## 5569166 (Nucleolar protein 10), Aedes aegypti

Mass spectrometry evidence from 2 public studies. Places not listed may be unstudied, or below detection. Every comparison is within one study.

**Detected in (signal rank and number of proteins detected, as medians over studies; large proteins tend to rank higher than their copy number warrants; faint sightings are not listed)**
Aag-2 cells; no. 500 of 1400 (1 study)
Aag-2 cells (Aedes aegypti with Chikungunya virus); no. 510 of 1300 (1 study)
midgut; no. 1500 of 2900 (1 study)